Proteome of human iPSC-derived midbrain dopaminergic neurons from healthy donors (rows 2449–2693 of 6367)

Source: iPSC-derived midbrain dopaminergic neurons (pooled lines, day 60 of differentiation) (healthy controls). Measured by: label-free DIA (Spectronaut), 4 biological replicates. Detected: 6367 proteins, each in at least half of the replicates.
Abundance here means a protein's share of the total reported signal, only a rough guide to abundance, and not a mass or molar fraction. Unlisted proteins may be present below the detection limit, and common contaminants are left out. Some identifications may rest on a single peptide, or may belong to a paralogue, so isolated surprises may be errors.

2449. Extracellular sulfatase Sulf-2 (SULF2): 56 ppm
2450. Splicing regulatory glutamine/lysine-rich protein 1 (SREK1): 56 ppm
2451. Protein LSM14 homolog B (LSM14B): 56 ppm
2452. Large ribosomal subunit protein uL29m (MRPL47): 56 ppm
2453. E3 ubiquitin-protein ligase MARCHF5 (MARCHF5): 56 ppm
2454. Actin-binding protein WASF2 (WASF2): 56 ppm
2455. Protein phosphatase 1B (PPM1B): 56 ppm
2456. Alkyldihydroxyacetonephosphate synthase, peroxisomal (AGPS): 56 ppm
2457. NADH dehydrogenase [ubiquinone] 1 alpha subcomplex subunit 6 (NDUFA6): 56 ppm
2458. U1 small nuclear ribonucleoprotein C (SNRPC): 56 ppm
2459. Nuclear transcription factor Y subunit beta (NFYB): 56 ppm
2460. Signal transducing adapter molecule 2 (STAM2): 56 ppm
2461. WW domain-binding protein 11 (WBP11): 56 ppm
2462. Transcription factor BTF3 (BTF3): 56 ppm
2463. Transmembrane ascorbate-dependent reductase CYB561 (CYB561): 56 ppm
2464. Large ribosomal subunit protein mL50 (MRPL50): 56 ppm
2465. Phosphoribosylformylglycinamidine synthase (PFAS): 56 ppm
2466. Epsin-2 (EPN2): 56 ppm
2467. Transmembrane protein 184C (TMEM184C): 56 ppm
2468. Major facilitator superfamily domain-containing protein 10 (MFSD10): 56 ppm
2469. Ankyrin-3 (ANK3): 56 ppm
2470. Small ribosomal subunit protein mS35 (MRPS35): 55 ppm
2471. Ferrochelatase, mitochondrial (FECH): 55 ppm
2472. Ras-related protein Rap-2b (RAP2B): 55 ppm
2473. PDZ and LIM domain protein 5 (PDLIM5): 55 ppm
2474. Adenylate kinase 4, mitochondrial (AK4): 55 ppm
2475. SWI/SNF complex subunit SMARCC2 (SMARCC2): 55 ppm
2476. Disks large homolog 1 (DLG1): 55 ppm
2477. Proline-rich basic protein 1 (PROB1): 55 ppm
2478. NADH dehydrogenase [ubiquinone] iron-sulfur protein 6, mitochondrial (NDUFS6): 55 ppm
2479. D-beta-hydroxybutyrate dehydrogenase, mitochondrial (BDH1): 55 ppm
2480. Arf-GAP domain and FG repeat-containing protein 1 (AGFG1): 55 ppm
2481. Zinc finger protein 428 (ZNF428): 55 ppm
2482. cAMP-dependent protein kinase catalytic subunit alpha (PRKACA): 55 ppm
2483. TGF-beta-activated kinase 1 and MAP3K7-binding protein 1 (TAB1): 55 ppm
2484. Pre-mRNA-splicing factor SPF27 (BCAS2): 55 ppm
2485. Superkiller complex protein 3 (SKIC3): 55 ppm
2486. Epithelial cell adhesion molecule (EPCAM): 55 ppm
2487. PHD finger protein 24 (PHF24): 55 ppm
2488. Aspartyl aminopeptidase (DNPEP): 55 ppm
2489. Protein flightless-1 homolog (FLII): 55 ppm
2490. Trafficking protein particle complex subunit 1 (TRAPPC1): 55 ppm
2491. Adenylate kinase isoenzyme 5 (AK5): 55 ppm
2492. Secreted frizzled-related protein 3 (FRZB): 55 ppm
2493. Phospholipid phosphatase-related protein type 4 (PLPPR4): 54 ppm
2494. Nuclear cap-binding protein subunit 1 (NCBP1): 54 ppm
2495. NIF3-like protein 1 (NIF3L1): 54 ppm
2496. Protocadherin-19 (PCDH19): 54 ppm
2497. Rho GTPase-activating protein 35 (ARHGAP35): 54 ppm
2498. Splicing factor 3A subunit 2 (SF3A2): 54 ppm
2499. NudC domain-containing protein 2 (NUDCD2): 54 ppm
2500. Transcription elongation regulator 1 (TCERG1): 54 ppm
2501. Caspase-8 (CASP8): 54 ppm
2502. Glycine cleavage system H protein, mitochondrial (GCSH): 54 ppm
2503. DnaJ homolog subfamily C member 10 (DNAJC10): 54 ppm
2504. CKLF-like MARVEL transmembrane domain-containing protein 8 (CMTM8): 54 ppm
2505. Procathepsin L (CTSL): 54 ppm
2506. Unconventional myosin-Ib (MYO1B): 54 ppm
2507. Core histone macro-H2A.1 (MACROH2A1): 54 ppm
2508. Partner of Y14 and mago (PYM1): 54 ppm
2509. Kinesin-like protein KIF3A (KIF3A): 54 ppm
2510. Stromal cell-derived factor 2 (SDF2): 54 ppm
2511. MOB-like protein phocein (MOB4): 54 ppm
2512. 45 kDa calcium-binding protein (SDF4): 54 ppm
2513. cAMP-dependent protein kinase inhibitor gamma (PKIG): 54 ppm
2514. Endoplasmic reticulum-Golgi intermediate compartment protein 3 (ERGIC3): 54 ppm
2515. Dolichyl-diphosphooligosaccharide--protein glycosyltransferase subunit STT3B (STT3B): 54 ppm
2516. Proline-rich protein 36 (PRR36): 54 ppm
2517. Long-chain fatty acid transport protein 4 (SLC27A4): 54 ppm
2518. Probable cytosolic iron-sulfur protein assembly protein CIAO1 (CIAO1): 54 ppm
2519. Liprin-alpha-3 (PPFIA3): 54 ppm
2520. Inter-alpha-trypsin inhibitor heavy chain H5 (ITIH5): 54 ppm
2521. Glycogenin-1 (GYG1): 54 ppm
2522. Large ribosomal subunit protein bL19m (MRPL19): 54 ppm
2523. Protein disulfide isomerase CRELD2 (CRELD2): 54 ppm
2524. Immunoglobulin superfamily containing leucine-rich repeat protein (ISLR): 54 ppm
2525. Glutathione hydrolase 7 (GGT7): 54 ppm
2526. Ras-related protein Rab-13 (RAB13): 54 ppm
2527. Deoxycytidylate deaminase (DCTD): 54 ppm
2528. Mitochondrial import inner membrane translocase subunit TIM16 (PAM16): 54 ppm
2529. Ataxin-3 (ATXN3): 54 ppm
2530. 5'-AMP-activated protein kinase subunit gamma-1 (PRKAG1): 53 ppm
2531. Serine/arginine-rich splicing factor 6 (SRSF6): 53 ppm
2532. DnaJ homolog subfamily C member 7 (DNAJC7): 53 ppm
2533. UPF0696 protein C11orf68 (C11orf68): 53 ppm
2534. Doublecortin domain-containing protein 2 (DCDC2): 53 ppm
2535. Large ribosomal subunit protein eL39 (RPL39/RPL39P5): 53 ppm
2536. Rab3 GTPase-activating protein catalytic subunit (RAB3GAP1): 53 ppm
2537. Nidogen-2 (NID2): 53 ppm
2538. Actin-binding protein WASF3 (WASF3): 53 ppm
2539. Porimin (TMEM123): 53 ppm
2540. Lysophosphatidylserine lipase ABHD12 (ABHD12): 53 ppm
2541. Derlin-1 (DERL1): 53 ppm
2542. Conserved oligomeric Golgi complex subunit 3 (COG3): 53 ppm
2543. Protein diaphanous homolog 1 (DIAPH1): 53 ppm
2544. WD40 repeat-containing protein SMU1 (SMU1): 53 ppm
2545. CCR4-NOT transcription complex subunit 1 (CNOT1): 53 ppm
2546. Uncharacterized protein KIAA0513 (KIAA0513): 53 ppm
2547. Immunoglobulin superfamily member 1 (IGSF1): 53 ppm
2548. RUN domain-containing protein 3A (RUNDC3A): 53 ppm
2549. Thimet oligopeptidase (THOP1): 53 ppm
2550. RNA-binding protein 4 (RBM4): 53 ppm
2551. Ubiquinone biosynthesis protein COQ9, mitochondrial (COQ9): 53 ppm
2552. Mitochondrial Rho GTPase 1 (RHOT1): 53 ppm
2553. Protein Hook homolog 3 (HOOK3): 53 ppm
2554. CCA tRNA nucleotidyltransferase 1, mitochondrial (TRNT1): 53 ppm
2555. 3-beta-hydroxysteroid-Delta(8),Delta(7)-isomerase (EBP): 53 ppm
2556. Cilia- and flagella-associated protein 20 (CFAP20): 53 ppm
2557. Phosphomannomutase 1 (PMM1): 53 ppm
2558. Matrilin-1 (MATN1): 53 ppm
2559. N-alpha-acetyltransferase 10 (NAA10): 52 ppm
2560. Quinone oxidoreductase-like protein 1 (CRYZL1): 52 ppm
2561. Mitochondrial fission regulator 1-like (MTFR1L): 52 ppm
2562. Teneurin-1 (TENM1): 52 ppm
2563. PCI domain-containing protein 2 (PCID2): 52 ppm
2564. SEC14 domain and spectrin repeat-containing protein 1 (SESTD1): 52 ppm
2565. Aldehyde dehydrogenase family 3 member A2 (ALDH3A2): 52 ppm
2566. Cytosolic Fe-S cluster assembly factor NUBP2 (NUBP2): 52 ppm
2567. Protein FAM50A (FAM50A): 52 ppm
2568. Syntaxin-8 (STX8): 52 ppm
2569. UBX domain-containing protein 1 (UBXN1): 52 ppm
2570. Protoporphyrinogen oxidase (PPOX): 52 ppm
2571. Cell division cycle 5-like protein (CDC5L): 52 ppm
2572. Sorting nexin-17 (SNX17): 52 ppm
2573. ER membrane protein complex subunit 3 (EMC3): 52 ppm
2574. Vacuolar protein sorting-associated protein 18 homolog (VPS18): 52 ppm
2575. Integral membrane protein 2C (ITM2C): 52 ppm
2576. AP-3 complex subunit delta-1 (AP3D1): 52 ppm
2577. S-methyl-5'-thioadenosine phosphorylase (MTAP): 52 ppm
2578. Galactokinase (GALK1): 52 ppm
2579. BLOC-1-related complex subunit 5 (BORCS5): 52 ppm
2580. Protein LSM12 (LSM12): 52 ppm
2581. Protein disulfide-isomerase TMX3 (TMX3): 51 ppm
2582. Symplekin (SYMPK): 51 ppm
2583. GPI-anchor transamidase component PIGS (PIGS): 51 ppm
2584. Polypeptide N-acetylgalactosaminyltransferase 1 (GALNT1): 51 ppm
2585. Rho GTPase-activating protein 17 (ARHGAP17): 51 ppm
2586. Ras GTPase-activating-like protein IQGAP2 (IQGAP2): 51 ppm
2587. Lipopolysaccharide-induced tumor necrosis factor-alpha factor (LITAF): 51 ppm
2588. DnaJ homolog subfamily C member 13 (DNAJC13): 51 ppm
2589. UPF0598 protein C8orf82 (C8orf82): 51 ppm
2590. Adrenodoxin, mitochondrial (FDX1): 51 ppm
2591. Formin-binding protein 1-like (FNBP1L): 51 ppm
2592. Serine/threonine-protein kinase MARK1 (MARK1): 51 ppm
2593. TBC1 domain family member 17 (TBC1D17): 51 ppm
2594. Elongation factor Ts, mitochondrial (TSFM): 51 ppm
2595. Glutaredoxin-related protein 5, mitochondrial (GLRX5): 51 ppm
2596. Cytochrome c oxidase assembly protein COX20, mitochondrial (COX20): 51 ppm
2597. Short/branched chain specific acyl-CoA dehydrogenase, mitochondrial (ACADSB): 51 ppm
2598. Large ribosomal subunit protein mL49 (MRPL49): 51 ppm
2599. tRNA N6-adenosine threonylcarbamoyltransferase (OSGEP): 51 ppm
2600. Zinc finger FYVE domain-containing protein 21 (ZFYVE21): 51 ppm
2601. Guanine nucleotide-exchange factor SEC12 (PREB): 51 ppm
2602. Core-binding factor subunit beta (CBFB): 51 ppm
2603. Sigma non-opioid intracellular receptor 1 (SIGMAR1): 51 ppm
2604. Complement C1q tumor necrosis factor-related protein 4 (C1QTNF4): 51 ppm
2605. Thioredoxin, mitochondrial (TXN2): 51 ppm
2606. Peroxisomal biogenesis factor 19 (PEX19): 51 ppm
2607. Alpha-1-antichymotrypsin (SERPINA3): 51 ppm
2608. Telomerase RNA component interacting RNase (TRIR): 51 ppm
2609. Tumor protein p63-regulated gene 1-like protein (TPRG1L): 51 ppm
2610. Endoplasmic reticulum-Golgi intermediate compartment protein 2 (ERGIC2): 50 ppm
2611. PH and SEC7 domain-containing protein 3 (PSD3): 50 ppm
2612. 4'-phosphopantetheine phosphatase (PANK4): 50 ppm
2613. Pyruvate dehydrogenase phosphatase regulatory subunit, mitochondrial (PDPR): 50 ppm
2614. Dolichol-phosphate mannosyltransferase subunit 3 (DPM3): 50 ppm
2615. Signal recognition particle receptor subunit alpha (SRPRA): 50 ppm
2616. Neuroserpin (SERPINI1): 50 ppm
2617. Phospholipid-transporting ATPase IB (ATP8A2): 50 ppm
2618. Armadillo repeat-containing protein 1 (ARMC1): 50 ppm
2619. 2-oxoisovalerate dehydrogenase subunit alpha, mitochondrial (BCKDHA): 50 ppm
2620. Myotubularin-related protein 9 (MTMR9): 50 ppm
2621. Unconventional myosin-Id (MYO1D): 50 ppm
2622. Protein farnesyltransferase/geranylgeranyltransferase type-1 subunit alpha (FNTA): 50 ppm
2623. Synaptojanin-1 (SYNJ1): 50 ppm
2624. RNA-binding protein Nova-2 (NOVA2): 50 ppm
2625. Nucleolysin TIAR (TIAL1): 50 ppm
2626. Fructose-2,6-bisphosphatase TIGAR (TIGAR): 50 ppm
2627. Ataxin-7-like protein 3B (ATXN7L3B): 50 ppm
2628. Small ribosomal subunit protein mS29 (DAP3): 50 ppm
2629. Complex III assembly factor LYRM7 (LYRM7): 50 ppm
2630. Craniofacial development protein 1 (CFDP1): 50 ppm
2631. UDP-N-acetylglucosamine--peptide N-acetylglucosaminyltransferase 110 kDa subunit (OGT): 50 ppm
2632. Charged multivesicular body protein 6 (CHMP6): 50 ppm
2633. MAGUK p55 subfamily member 2 (MPP2): 50 ppm
2634. Collagen triple helix repeat-containing protein 1 (CTHRC1): 50 ppm
2635. Mitochondrial import receptor subunit TOM40 homolog (TOMM40): 50 ppm
2636. Casein kinase I isoform delta (CSNK1D/CSNK1E): 50 ppm
2637. Polyadenylate-binding protein-interacting protein 2 (PAIP2): 50 ppm
2638. S-adenosylhomocysteine hydrolase-like protein 1 (AHCYL1): 50 ppm
2639. Cytochrome b-c1 complex subunit 8 (UQCRQ): 50 ppm
2640. Sodium/hydrogen exchanger 6 (SLC9A6): 50 ppm
2641. Transportin-3 (TNPO3): 50 ppm
2642. Cytochrome b-c1 complex subunit Rieske, mitochondrial (UQCRFS1): 50 ppm
2643. Ral GTPase-activating protein subunit alpha-1 (RALGAPA1): 50 ppm
2644. Tropomyosin beta chain (TPM2): 50 ppm
2645. Prostaglandin E synthase 2 (PTGES2): 49 ppm
2646. Lipoma-preferred partner (LPP): 49 ppm
2647. Cytochrome c oxidase assembly factor 6 homolog (COA6): 49 ppm
2648. Ubiquitin-conjugating enzyme E2 R2 (UBE2R2): 49 ppm
2649. Ankyrin repeat and MYND domain-containing protein 2 (ANKMY2): 49 ppm
2650. Histone-lysine N-methyltransferase SETD7 (SETD7): 49 ppm
2651. Magnesium-dependent phosphatase 1 (MDP1): 49 ppm
2652. SH3 domain-containing kinase-binding protein 1 (SH3KBP1): 49 ppm
2653. Ubiquitin conjugation factor E4 A (UBE4A): 49 ppm
2654. TATA element modulatory factor (TMF1): 49 ppm
2655. Actin-binding LIM protein 1 (ABLIM1): 49 ppm
2656. Protein phosphatase 1 regulatory subunit 21 (PPP1R21): 49 ppm
2657. Lethal(2) giant larvae protein homolog 1 (LLGL1): 49 ppm
2658. Histone H2A.Z (H2AZ1/H2AZ2): 49 ppm
2659. Protein S100-A1 (S100A1): 49 ppm
2660. Inhibitor of nuclear factor kappa-B kinase-interacting protein (IKBIP): 49 ppm
2661. Translocation protein SEC63 homolog (SEC63): 49 ppm
2662. Intermembrane lipid transfer protein VPS13C (VPS13C): 49 ppm
2663. COP9 signalosome complex subunit 7a (COPS7A): 49 ppm
2664. mRNA export factor RAE1 (RAE1): 49 ppm
2665. Translation initiation factor eIF2B subunit epsilon (EIF2B5): 49 ppm
2666. Proline-, glutamic acid- and leucine-rich protein 1 (PELP1): 49 ppm
2667. Endosome/lysosome-associated apoptosis and autophagy regulator 1 (ELAPOR1): 49 ppm
2668. Large ribosomal subunit protein mL37 (MRPL37): 49 ppm
2669. NADH dehydrogenase [ubiquinone] 1 alpha subcomplex assembly factor 4 (NDUFAF4): 49 ppm
2670. Rab3 GTPase-activating protein non-catalytic subunit (RAB3GAP2): 49 ppm
2671. Arginase-2, mitochondrial (ARG2): 49 ppm
2672. Microsomal glutathione S-transferase 1 (MGST1): 49 ppm
2673. Dystonin (DST): 49 ppm
2674. Protein disulfide isomerase CRELD1 (CRELD1): 49 ppm
2675. Geranylgeranyl pyrophosphate synthase (GGPS1): 49 ppm
2676. Beta-1,4-glucuronyltransferase 1 (B4GAT1): 49 ppm
2677. Huntingtin-interacting protein 1 (HIP1): 49 ppm
2678. Dual specificity mitogen-activated protein kinase kinase 4 (MAP2K4): 49 ppm
2679. Cullin-1 (CUL1): 48 ppm
2680. Vitamin K epoxide reductase complex subunit 1-like protein 1 (VKORC1L1): 48 ppm
2681. VPS10 domain-containing receptor SorCS2 (SORCS2): 48 ppm
2682. Thymocyte nuclear protein 1 (THYN1): 48 ppm
2683. Sialin (SLC17A5): 48 ppm
2684. GMP reductase 2 (GMPR2): 48 ppm
2685. Large proline-rich protein BAG6 (BAG6): 48 ppm
2686. NADP-dependent malic enzyme, mitochondrial (ME3): 48 ppm
2687. Copine-3 (CPNE3): 48 ppm
2688. Exocyst complex component 5 (EXOC5): 48 ppm
2689. Protein mago nashi homolog 2 (MAGOHB): 48 ppm
2690. Peptidyl-prolyl cis-trans isomerase NIMA-interacting 4 (PIN4): 48 ppm
2691. Alpha-taxilin (TXLNA): 48 ppm
2692. Neurabin-2 (PPP1R9B): 48 ppm
2693. BRISC complex subunit Abraxas 2 (ABRAXAS2): 48 ppm